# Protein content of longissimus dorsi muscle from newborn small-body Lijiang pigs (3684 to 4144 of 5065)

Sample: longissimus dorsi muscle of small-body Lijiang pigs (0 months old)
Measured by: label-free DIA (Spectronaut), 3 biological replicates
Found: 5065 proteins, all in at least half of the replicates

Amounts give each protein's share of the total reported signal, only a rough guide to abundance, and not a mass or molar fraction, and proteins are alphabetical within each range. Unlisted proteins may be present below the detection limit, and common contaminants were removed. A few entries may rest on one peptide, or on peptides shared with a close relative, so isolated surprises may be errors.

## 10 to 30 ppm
ABCG2;pep
ABI2 abl interactor 2
ACHE acetylcholinesterase
ADAM10 Disintegrin and metalloproteinase domain-containing protein 10
ADAMTSL4 ADAMTS like 4
ADGRF5 adhesion G protein-coupled receptor F5
AGPS alkylglycerone phosphate synthase
AKAP6 A-kinase anchoring protein 6
ALKBH3 alkB homolog 3, alpha-ketoglutarate dependent dioxygenase
ALPL alkaline phosphatase, biomineralization associated
AMPD2 adenosine monophosphate deaminase 2
APOF
ARFGEF2 ADP ribosylation factor guanine nucleotide exchange factor 2
ARHGAP10 Rho GTPase activating protein 10
ARHGAP18 Rho GTPase activating protein 18
ARHGEF10 Rho guanine nucleotide exchange factor 10
ASL argininosuccinate lyase
ATP6V0D1 ATPase H+ transporting V0 subunit d1
BICD2 BICD cargo adaptor 2
BOP1 BOP1 ribosomal biogenesis factor
BORCS7 BLOC-1 related complex subunit 7
C20orf27 chromosome 17 C20orf27 homolog
CARM1 coactivator associated arginine methyltransferase 1
CC2D1B coiled-coil and C2 domain containing 1B
CDH11 cadherin 11
CETN2 centrin 2
CFD Complement factor D
CFDP1 craniofacial development protein 1
CLCC1 chloride channel CLIC like 1
CLCN7 chloride voltage-gated channel 7
CLPB caseinolytic mitochondrial matrix peptidase chaperone subunit B
CNOT7 CCR4-NOT transcription complex subunit 7
CNPY3 Protein canopy homolog 3
COMMD1 copper metabolism domain containing 1
COQ10A coenzyme Q10A
CORO7 coronin 7
CPB2 carboxypeptidase B2
CPXM2 carboxypeptidase X, M14 family member 2
CRADD CASP2 and RIPK1 domain containing adaptor with death domain
CSNK1E casein kinase 1 epsilon
CTHRC1 collagen triple helix repeat containing 1
CYBC1 cytochrome b-245 chaperone 1
DCAF1 DDB1 and CUL4 associated factor 1
DNAJB12 DnaJ heat shock protein family (Hsp40) member B12
DNAJC17 DnaJ heat shock protein family (Hsp40) member C17
DNAJC3 DnaJ heat shock protein family (Hsp40) member C3
DST dystonin
DYNLL2 dynein light chain LC8-type 2
EGFR epidermal growth factor receptor
EMCN endomucin
ENSSSCP00000003345.2 nectin cell adhesion molecule 2
ENSSSCP00000007545.2
ENSSSCP00000009534.5
ENSSSCP00000030420.3 PVR cell adhesion molecule
ENSSSCP00000032704.3 SWI/SNF related, matrix associated, actin dependent regulator of chromatin, subfamily a, member 2
ENSSSCP00000059022.1
ENSSSCP00000066058.1 exocyst complex component 4
ENSSSCP00000074895.1
ENSSSCP00000075692.1
EXOC3 exocyst complex component 3
FAF2 Fas associated factor family member 2
FAM168B family with sequence similarity 168 member B
FAM50A family with sequence similarity 50 member A
FBLIM1 filamin binding LIM protein 1
FBXL4 F-box and leucine rich repeat protein 4
FEM1A fem-1 homolog A
FKBP7 FKBP prolyl isomerase 7
FMO1 flavin containing dimethylaniline monoxygenase 1
FPGT fucose-1-phosphate guanylyltransferase
G0S2 G0/G1 switch 2
GAB1 GRB2 associated binding protein 1
GAPVD1 GTPase activating protein and VPS9 domains 1
GART phosphoribosylglycinamide formyltransferase, phosphoribosylglycinamide synthetase, phosphoribosylaminoimidazole synthetase
GATD1 glutamine amidotransferase class 1 domain containing 1
GFPT2 glutamine-fructose-6-phosphate transaminase 2
GLG1 golgi glycoprotein 1
GLT8D1 glycosyltransferase 8 domain containing 1
GLTP glycolipid transfer protein
GPAT3 glycerol-3-phosphate acyltransferase 3
GPKOW G-patch domain and KOW motifs
GSK3B glycogen synthase kinase 3 beta
HDAC6 histone deacetylase 6
HEATR3 terminal nucleotidyltransferase 4B
HGH1 HGH1 homolog
HMBS hydroxymethylbilane synthase
HMOX1 heme oxygenase 1
HPCAL1 hippocalcin like 1
JPT1 Jupiter microtubule associated homolog 1
LMF1 lipase maturation factor 1
LRRC2 leucine rich repeat containing 2
MAPRE2 microtubule associated protein RP/EB family member 2
MED18 mediator complex subunit 18
METTL26 methyltransferase like 26
MME membrane metalloendopeptidase
MOGS mannosyl-oligosaccharide glucosidase
MRPL48 mitochondrial ribosomal protein L48
MRPS18B Small ribosomal subunit protein mS40
MYCT1 MYC target 1
MYL10 myosin light chain 10
MYO1D myosin ID
NAAA N-acylethanolamine acid amidase
NEO1 neogenin 1
NOLC1 nucleolar and coiled-body phosphoprotein 1
NOP2 NOP2 nucleolar protein
NUP205 nucleoporin 205
ODR4 odr-4 GPCR localization factor homolog
OMA1 OMA1 zinc metallopeptidase
OXR1 oxidation resistance 1
OXSM 3-oxoacyl-ACP synthase, mitochondrial
PBX3 PBX homeobox 3
PDE6D phosphodiesterase 6D
PDGFRB platelet derived growth factor receptor beta
PHAX phosphorylated adaptor for RNA export
PHYHIP phytanoyl-CoA 2-hydroxylase interacting protein
PIP4P1 phosphatidylinositol-4,5-bisphosphate 4-phosphatase 1
PIP5K1A phosphatidylinositol-4-phosphate 5-kinase type 1 alpha
PKIG cAMP-dependent protein kinase inhibitor gamma
PLBD2 phospholipase B domain containing 2
PLCG1 phospholipase C gamma 1
PNN pinin, desmosome associated protein
POLR2C RNA polymerase II subunit C
PPP1R3D protein phosphatase 1 regulatory subunit 3D
PPP2R5C protein phosphatase 2 regulatory subunit B'gamma
PROC protein C, inactivator of coagulation factors Va and VIIIa
PROS1 protein S
PRPF39 pre-mRNA processing factor 39
PTP4A2 protein tyrosine phosphatase 4A2
PTPRM protein tyrosine phosphatase receptor type M
RAB3IL1 RAB3A interacting protein like 1
RAF1 Raf-1 proto-onco, serine/threonine kinase
RAP2A RAP2A, member of RAS onco family
RARRES2 retinoic acid receptor responder 2
RARS2 arginyl-tRNA synthetase 2, mitochondrial
RASA1 RAS p21 protein activator 1
RBM10 RNA binding motif protein 10
RBP5 retinol binding protein 5
RBPJ recombination signal binding protein for immunoglobulin kappa J region
REEP1 receptor accessory protein 1
RFC3 replication factor C subunit 3
RIOX2 ribosomal oxygenase 2
RNF14 ring finger protein 14
RP2 RP2 activator of ARL3 GTPase
RPRD2 regulation of nuclear pre-mRNA domain containing 2
RTF1 RTF1 homolog, Paf1/RNA polymerase II complex component
RTN4IP1 reticulon 4 interacting protein 1
RWDD4 RWD domain containing 4
SAAL1 serum amyloid A like 1
SCAMP3 secretory carrier membrane protein 3
SEC24A SEC24 homolog A, COPII coat complex component
SIN3A SIN3 transcription regulator family member A
SLC1A5 solute carrier family 1 member 5
SLC4A7 solute carrier family 4 member 7
SMAD5 SMAD family member 5
SMAP1 small ArfGAP 1
SMOC1 SPARC related modular calcium binding 1
SNAP29 synaptosome associated protein 29
SNUPN snurportin 1
SRC SRC proto-onco, non-receptor tyrosine kinase
SRP68 signal recognition particle 68
STAG1 stromal antigen 1
SUPT5H SPT5 homolog, DSIF elongation factor subunit
SYAP1 synapse associated protein 1
THNSL1 threonine synthase like 1
THOC2 THO complex 2
THUMPD2 THUMP domain containing 2
TJAP1 tight junction associated protein 1
TM9SF2 transmembrane 9 superfamily member 2
TM9SF3 transmembrane 9 superfamily member 3
TMX2 thioredoxin related transmembrane protein 2
TNS2 tensin 2
TRIO trio Rho guanine nucleotide exchange factor
TSC22D3 TSC22 domain family member 3
TSNAX translin associated factor X
TUBB4A tubulin beta 4A class IVa
UBE2A ubiquitin conjugating enzyme E2 A
UBE2R2 ubiquitin conjugating enzyme E2 R2
UBE3C ubiquitin protein ligase E3C
UFSP1 UFM1 specific peptidase 1 (inactive)
UXS1 UDP-glucuronate decarboxylase 1
VASN vasorin
VPS33A VPS33A core subunit of CORVET and HOPS complexes
VPS37B VPS37B subunit of ESCRT-I
WDR13 WD repeat domain 13
WRNIP1 WRN helicase interacting protein 1
ZC3H15 zinc finger CCCH-type containing 15
ZNF622 zinc finger protein 622
ZNRD2 zinc ribbon domain containing 2

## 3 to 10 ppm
AAK1 AP2 associated kinase 1
ABCB7 ATP binding cassette subfamily B member 7
ABCD3 ATP binding cassette subfamily D member 3
ACACB acetyl-CoA carboxylase beta
ACOT11 acyl-CoA thioesterase 11
ACOX1 acyl-CoA oxidase 1
AKAP8L A-kinase anchoring protein 8 like
AKTIP AKT interacting protein
ANGPTL2 angiopoietin like 2
ANKMY2 ankyrin repeat and MYND domain containing 2
AP1S1 adaptor related protein complex 1 subunit sigma 1
ARHGAP17 Rho GTPase activating protein 17
ARHGEF1 Rho guanine nucleotide exchange factor 1
ASPA aspartoacylase
ATG4B autophagy related 4B cysteine peptidase
AUP1 AUP1 lipid droplet regulating VLDL assembly factor
BABAM1 BRISC and BRCA1 A complex member 1
BPNT2 Golgi-resident adenosine 3',5'-bisphosphate 3'-phosphatase
BRK1 BRICK1 subunit of SCAR/WAVE actin nucleating complex
C1S complement C1s
C5orf63 chromosome 2 C5orf63 homolog
CA2 carbonic anhydrase 2
CALHM5 calcium homeostasis modulator family member 5
CASKIN2 CASK interacting protein 2
CC2D1A coiled-coil and C2 domain containing 1A
CCDC93 coiled-coil domain containing 93
CCDC9B coiled-coil domain containing 9B
CEP170 centrosomal protein 170
CERT1 ceramide transporter 1
CHMP7 charged multivesicular body protein 7
CLPTM1L CLPTM1 like
CMC4 C-X9-C motif containing 4
CNOT10 CCR4-NOT transcription complex subunit 10
CPZ carboxypeptidase Z
CRLF3 cytokine receptor like factor 3
CST3 cystatin C
CTNNA3 catenin alpha 3
CUL4B cullin 4B
CUX1 cut like homeobox 1
CWF19L1 CWF19 like cell cycle control factor 1
DCLK1 doublecortin like kinase 1
DENND10 DENN domain containing 10
DGKZ diacylglycerol kinase zeta
DHPS deoxyhypusine synthase
DHX36 DEAH-box helicase 36
DNAJC13 DnaJ heat shock protein family (Hsp40) member C13
DNAJC2 DnaJ heat shock protein family (Hsp40) member C2
DNM3 dynamin 3
DPM3 dolichyl-phosphate mannosyltransferase subunit 3, regulatory
DYRK1B dual specificity tyrosine phosphorylation regulated kinase 1B
EBF2 EBF transcription factor 2
ELMO1 engulfment and cell motility 1
EML4 EMAP like 4
ENSSSCP00000003341.3
ENSSSCP00000005359.4
ENSSSCP00000007171.4 T-box transcription factor 15
ENSSSCP00000011047.5 LIM domain binding 3
ENSSSCP00000012874.2
ENSSSCP00000014864.3
ENSSSCP00000017078.4
ENSSSCP00000018697.2 septin 4
ENSSSCP00000019173.3
ENSSSCP00000021177.1 TOX high mobility group box family member 4
ENSSSCP00000024027.2
ENSSSCP00000030747.3
ENSSSCP00000031543.2
ENSSSCP00000034780.1 ADP ribosylation factor 1
ENSSSCP00000043187.2 four and a half LIM domains 2
ENSSSCP00000052764.1 S100 calcium binding protein A13
ENSSSCP00000053347.2
ENSSSCP00000076565.1 coiled-coil-helix-coiled-coil-helix domain containing 7
ENSSSCP00000077527.1
ENTPD1 ectonucleoside triphosphate diphosphohydrolase 1
ESAM endothelial cell adhesion molecule
EXOSC7 exosome component 7
FAM151B family with sequence similarity 151 member B
FCHO2 FCH and mu domain containing endocytic adaptor 2
FGGY FGGY carbohydrate kinase domain containing
FKBP15 FKBP prolyl isomerase family member 15
GABPA GA binding protein transcription factor subunit alpha
GADL1 glutamate decarboxylase like 1
GALK2 galactokinase 2
GDE1 glycerophosphodiester phosphodiesterase 1
GIGYF2 GRB10 interacting GYF protein 2
GIPC1 GIPC PDZ domain containing family member 1
GIT2
GLMN glomulin, FKBP associated protein
GLS glutaminase
GLYR1 glyoxylate reductase 1 homolog
GNA15 G protein subunit alpha 15
GNS glucosamine (N-acetyl)-6-sulfatase
GOLGA3 golgin A3
GPAT4 glycerol-3-phosphate acyltransferase 4
GPC4 glypican 4
HGFAC HGF activator
HSF4 heat shock transcription factor 4
INPP1 inositol polyphosphate-1-phosphatase
INPP5A inositol polyphosphate-5-phosphatase A
INTS11 integrator complex subunit 11
IPO4 importin 4
IRF2BPL interferon regulatory factor 2 binding protein like
ISCU iron-sulfur cluster assembly enzyme
ITIH5 inter-alpha-trypsin inhibitor heavy chain 5
JCAD junctional cadherin 5 associated
KANK4 KN motif and ankyrin repeat domains 4
KIAA1217
KIF13B kinesin family member 13B
KIF2A kinesin family member 2A
KPNA6 karyopherin subunit alpha 6
KYNU kynureninase
LAMA3 laminin subunit alpha 3
LIMS2 LIM zinc finger domain containing 2
LPGAT1 lysophosphatidylglycerol acyltransferase 1
LRIG1 leucine rich repeats and immunoglobulin like domains 1
LYRM1 LYR motif containing 1
MAFF MAF bZIP transcription factor F
MARK3 microtubule affinity regulating kinase 3
MARS2 methionyl-tRNA synthetase 2, mitochondrial
MCL1 MCL1 apoptosis regulator, BCL2 family member
MCRIP2 MAPK regulated corepressor interacting protein 2
ME2 malic enzyme 2
MEA1 Male-enhanced antigen 1
MED28 mediator complex subunit 28
MEF2C myocyte enhancer factor 2C
MICAL3 microtubule associated monooxygenase, calponin and LIM domain containing 3
MIDEAS mitotic deacetylase associated SANT domain protein
MLYCD malonyl-CoA decarboxylase
MMP2 matrix metallopeptidase 2
MOB2 MOB kinase activator 2
MON2 MON2 homolog, regulator of endosome-to-Golgi trafficking
MOSPD2 motile sperm domain containing 2
MRPL10 mitochondrial ribosomal protein L10
MRPL2 mitochondrial ribosomal protein L2
MRPL44 mitochondrial ribosomal protein L44
MRPS18C mitochondrial ribosomal protein S18C
MSH2 mutS homolog 2
MSH6 mutS homolog 6
MTA2 metastasis associated 1 family member 2
MTG1 mitochondrial ribosome associated GTPase 1
MTIF2 mitochondrial translational initiation factor 2
MTMR2 myotubularin related protein 2
MTOR mechanistic target of rapamycin kinase
MTREX Mtr4 exosome RNA helicase
MTSS1 MTSS I-BAR domain containing 1
NAA25 N-alpha-acetyltransferase 25, NatB auxiliary subunit
NADK2 NAD kinase 2, mitochondrial
NDN necdin, MAGE family member
NDRG3 NDRG family member 3
NDUFAF1 NADH:ubiquinone oxidoreductase complex assembly factor 1
NELFB negative elongation factor complex member B
NFATC3 nuclear factor of activated T cells 3
NLE1 notchless homolog 1
NOL9 nucleolar protein 9
NUP37 nucleoporin 37
OR13C4 olfactory receptor family 13 subfamily C member 4
OS9 OS9 endoplasmic reticulum lectin
OSBPL2 oxysterol binding protein like 2
OSBPL9 oxysterol binding protein like 9
P3H3 prolyl 3-hydroxylase 3
P4HA2 prolyl 4-hydroxylase subunit alpha 2
PACS2 phosphofurin acidic cluster sorting protein 2
PAPLN papilin, proteoglycan like sulfated glycoprotein
PARP3 poly(ADP-ribose) polymerase family member 3
PCDH1 protocadherin 1
PDE12 phosphodiesterase 12
PDE4A phosphodiesterase 4A
PEX14 peroxisomal biosis factor 14
PEX19 peroxisomal biosis factor 19
PI16 peptidase inhibitor 16
PI4KA phosphatidylinositol 4-kinase alpha
PIK3R1 phosphoinositide-3-kinase regulatory subunit 1
PITX3 paired like homeodomain 3
PLAAT3 phospholipase A and acyltransferase 3
PLCD3 phospholipase C delta 3
POLDIP3 DNA polymerase delta interacting protein 3
POLR2G RNA polymerase II subunit G
POP7 POP7 homolog, ribonuclease P/MRP subunit
POPDC2 popeye domain containing 2
PPP1R14A protein phosphatase 1 regulatory inhibitor subunit 14A
PPP2R5B protein phosphatase 2 regulatory subunit B'beta
PPP4R3A protein phosphatase 4 regulatory subunit 3A
PPTC7 protein phosphatase targeting COQ7
PRCC proline rich mitotic checkpoint control factor
PRKCA protein kinase C alpha
PRKRA protein activator of interferon induced protein kinase EIF2AK2
PRMT7 protein arginine methyltransferase 7
PSME3 proteasome activator subunit 3
PTBP2 polypyrimidine tract binding protein 2
PTBP3 polypyrimidine tract binding protein 3
PUM1 pumilio RNA binding family member 1
PUS1 pseudouridine synthase 1
PXDN peroxidasin
QSOX1 quiescin sulfhydryl oxidase 1
RAB22A RAB22A, member RAS onco family
RAB23 RAB23, member RAS onco family
RAB35 RAB35, member RAS onco family
RAB3D RAB3D, member RAS onco family
RABEP1 rabaptin, RAB GTPase binding effector protein 1
RALGAPB Ral GTPase activating protein non-catalytic subunit beta
RANBP9 RAN binding protein 9
RAPGEF1 Rap guanine nucleotide exchange factor 1
RASIP1 Ras interacting protein 1
RAVER1 ribonucleoprotein, PTB binding 1
RBKS ribokinase
RIDA reactive intermediate imine deaminase A homolog
RNPS1 RNA binding protein with serine rich domain 1
RPA2 replication protein A2
RRAD RRAD, Ras related glycolysis inhibitor and calcium channel regulator
RUFY1 RUN and FYVE domain containing 1
S100A12 S100 calcium binding protein A12
S100A8 S100 calcium binding protein A8
SARS2 seryl-tRNA synthetase 2, mitochondrial
SELENOF Selenoprotein F
SEPTIN5 septin 5
SF3B4 splicing factor 3b subunit 4
SGCE sarcoglycan epsilon
SLC29A1 solute carrier family 29 member 1 (Augustine blood group)
SLC37A4 solute carrier family 37 member 4
SMARCA4 SWI/SNF related, matrix associated, actin dependent regulator of chromatin, subfamily a, member 4
SMARCD3 SWI/SNF related, matrix associated, actin dependent regulator of chromatin, subfamily d, member 3
SMPD4 sphingomyelin phosphodiesterase 4
SMPDL3B sphingomyelin phosphodiesterase acid like 3B
SPART spartin
SPATS2L spermatosis associated serine rich 2 like
SPON1 spondin 1
SRPX sushi repeat containing protein X-linked
SRR serine racemase
STK25 serine/threonine kinase 25
STK33 serine/threonine kinase 33
STRIP1 striatin interacting protein 1
STRN striatin
STX8 syntaxin 8
SUPV3L1 Suv3 like RNA helicase
SYMPK symplekin scaffold protein
TANGO6 transport and golgi organization 6 homolog
TATDN3 TatD DNase domain containing 3
TAX1BP3 Tax1 binding protein 3
TBCEL tubulin folding cofactor E like
TCF12 transcription factor 12
TERF2IP TERF2 interacting protein
THOC6 THO complex 6
THSD4 thrombospondin type 1 domain containing 4
TIMP1 TIMP metallopeptidase inhibitor 1
TMEM120A transmembrane protein 120A
TMEM38B transmembrane protein 38B
TMLHE trimethyllysine hydroxylase, epsilon
TMTC3 transmembrane O-mannosyltransferase targeting cadherins 3
TOP2B DNA topoisomerase II beta
TWSG1 twisted gastrulation BMP signaling modulator 1
UBA6 ubiquitin like modifier activating enzyme 6
UBAP1 ubiquitin associated protein 1
UBE2O ubiquitin conjugating enzyme E2 O
UNC45A unc-45 myosin chaperone A
USP11 ubiquitin specific peptidase 11
USP2 ubiquitin specific peptidase 2
USP8 ubiquitin specific peptidase 8
VTI1A vesicle transport through interaction with t-SNAREs 1A
WARS2 tryptophanyl tRNA synthetase 2, mitochondrial
WASHC5 WASH complex subunit 5
WDR48 WD repeat domain 48
WDR7 WD repeat domain 7
WDR73 WD repeat domain 73
WDSUB1 WD repeat, sterile alpha motif and U-box domain containing 1
WNK1 WNK lysine deficient protein kinase 1
WTAP WT1 associated protein
XRCC1 X-ray repair cross complementing 1
XRN2 5'-3' exoribonuclease 2
ZC3H4 zinc finger CCCH-type containing 4
ZC3H7B zinc finger CCCH-type containing 7B
ZDHHC4 zinc finger DHHC-type palmitoyltransferase 4
ZER1 zyg-11 related cell cycle regulator
ZFTRAF1 zinc finger TRAF-type containing 1
ZNF22 zinc finger protein 22
ZW10 zw10 kinetochore protein